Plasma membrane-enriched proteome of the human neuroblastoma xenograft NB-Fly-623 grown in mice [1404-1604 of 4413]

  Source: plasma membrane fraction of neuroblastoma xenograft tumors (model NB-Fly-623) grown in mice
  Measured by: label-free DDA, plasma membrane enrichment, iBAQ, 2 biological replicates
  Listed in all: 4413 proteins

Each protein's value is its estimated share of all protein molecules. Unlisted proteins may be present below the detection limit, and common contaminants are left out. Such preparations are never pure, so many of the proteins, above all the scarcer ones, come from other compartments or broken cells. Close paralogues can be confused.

ERGIC3: 71 ppm; ITM2B: 71 ppm; ATP8A1: 71 ppm; YIF1A: 70 ppm; RDX: 70 ppm; HIKESHI: 70 ppm, found in 1 of 2; SELENOF: 70 ppm; FABP6: 70 ppm; ABCE1: 70 ppm; GPR22: 70 ppm; ARPC3: 70 ppm; ANTXR2: 70 ppm; PTK7: 70 ppm; MFF: 69 ppm.
TSPAN15: 69 ppm; TMEM179B: 69 ppm; RHOT1: 69 ppm; LANCL2: 69 ppm; RPS21: 69 ppm; PPP1CA: 69 ppm; USP5: 69 ppm; NDUFA2: 69 ppm; ABI2: 68 ppm; EIF3G: 68 ppm; PRTFDC1: 68 ppm; ABCF1: 68 ppm; C2CD5: 68 ppm; UXS1: 68 ppm.
ARF6: 68 ppm; FDFT1: 68 ppm; COPG1: 68 ppm; CAMK4: 68 ppm; LSM6: 68 ppm; TMOD1: 67 ppm; MOB1A/MOB1B: 67 ppm; CAPNS1: 67 ppm; SNRPD2: 67 ppm; CNBP: 66 ppm; ATG9A: 66 ppm; MT-CO3: 66 ppm, found in 1 of 2; MMP15: 66 ppm; TMEM175: 66 ppm.
FBLN1: 66 ppm; GOT1: 65 ppm; TSPAN7: 65 ppm; TMEM14C: 65 ppm, found in 1 of 2; PSMC3: 65 ppm; HMGN1: 65 ppm; TUBG1/TUBG2: 65 ppm; SND1: 65 ppm; DNAJC7: 65 ppm; DLG1: 65 ppm; CKAP5: 65 ppm; CFL2: 65 ppm; MT-ATP8: 65 ppm; EIF4E: 65 ppm.
TRAP1: 65 ppm; RPA2: 64 ppm; KIDINS220: 64 ppm; BCL2L13: 64 ppm; TMT1A: 64 ppm; UCHL3: 64 ppm; ANXA1: 64 ppm; MTX2: 64 ppm; SLC38A7: 64 ppm; UNC5C: 64 ppm; COPS4: 64 ppm; LGALS3BP: 64 ppm; NPC1: 64 ppm; MBLAC2: 64 ppm.
ROR2: 64 ppm; HADHA: 63 ppm; SMAP: 63 ppm; VANGL2: 63 ppm; PNOC: 63 ppm; VKORC1L1: 63 ppm; CHMP3: 63 ppm; VAMP8: 63 ppm; COA3: 63 ppm; NDUFS8: 63 ppm; COMT: 63 ppm; HPCAL1: 63 ppm; MIA3: 63 ppm; TMEM178B: 62 ppm.
DNAJC9: 62 ppm; CSNK2A2: 62 ppm; AP3M1: 62 ppm; ACOX1: 62 ppm; BTN2A1: 62 ppm; NUDCD1: 62 ppm; GPS1: 62 ppm; DHRS7B: 62 ppm; MAGOH: 62 ppm; TPM2: 62 ppm; BAX: 61 ppm; TMEM104: 61 ppm; SMIM20: 61 ppm; XPOT: 61 ppm.
COLGALT1: 61 ppm; SH3BGRL: 61 ppm; CTBP1: 61 ppm; VAT1L: 61 ppm; GOLM2: 61 ppm; NSFL1C: 61 ppm; UBE2K: 61 ppm; BCAS2: 61 ppm; ZNF207: 60 ppm; RAB24: 60 ppm; TMEM184C: 60 ppm; CACNA2D2: 60 ppm; RPS23: 60 ppm; CUL5: 60 ppm.
PSEN1: 60 ppm; VTI1A: 60 ppm; NAMPT: 60 ppm; ANK1: 60 ppm; ATG3: 59 ppm; CLIC4: 59 ppm; RNPEP: 59 ppm; LSM1: 59 ppm; NDUFS7: 59 ppm; MARCHF5: 59 ppm; C19orf25: 59 ppm; BLOC1S2: 59 ppm; HID1: 59 ppm; RFC3: 59 ppm.
IDI1: 59 ppm; GPR107: 59 ppm; NDUFB4: 58 ppm; LRRC47: 58 ppm; REEP6: 58 ppm; RAP2A: 58 ppm; ARCN1: 58 ppm; PRKCA: 58 ppm; CLMP: 58 ppm; MESD: 58 ppm; XPO7: 58 ppm; LIX1L: 57 ppm; CAT: 57 ppm; DNAJC3: 57 ppm.
SEMA4C: 57 ppm; BET1L: 57 ppm; LCLAT1: 57 ppm; FABP4: 57 ppm; GPR89B/GPR89A: 57 ppm; MAGED2: 57 ppm; UBA5: 57 ppm; SNX1: 57 ppm; TM9SF1: 57 ppm; RGS5: 57 ppm; SYNGR1: 56 ppm; ORMDL3: 56 ppm; SEC23B: 56 ppm; CYBB: 56 ppm.
CDH13: 56 ppm; APLP1: 56 ppm; MTAP: 56 ppm; MPP3: 56 ppm; CPXM1: 56 ppm; PPP1R14B: 56 ppm; RETREG3: 56 ppm; MTARC1: 56 ppm; XKR7: 56 ppm; FH: 55 ppm; GATD3: 55 ppm; RRAS2: 55 ppm; MYL1: 55 ppm; SEC11C: 55 ppm.
COX7C: 55 ppm; COMMD3: 55 ppm; ERLIN1: 55 ppm; PALM3: 54 ppm; SLC18A3: 54 ppm; TRMT112: 54 ppm; GLUD1/GLUD2: 54 ppm; GSK3B: 54 ppm; EPB41: 54 ppm; SERBP1: 54 ppm; NDUFA7: 54 ppm; PSMA2: 54 ppm; HUWE1: 54 ppm; CHMP2A: 53 ppm.
MRPL12: 53 ppm; HNRNPF: 53 ppm; TBCD: 53 ppm; BPNT1: 53 ppm; LETM1: 53 ppm; ADD3: 53 ppm; PSMB2: 53 ppm; COX7A2L: 53 ppm; KIF2A: 53 ppm; TGFBR1: 53 ppm; GOLPH3: 53 ppm; ATL2: 53 ppm; ADGRG1: 52 ppm; PSMD4: 52 ppm.
PLEKHA6: 52 ppm; RNH1: 52 ppm; ACAA2: 52 ppm; HERPUD2: 52 ppm, found in 1 of 2; GPX1: 52 ppm.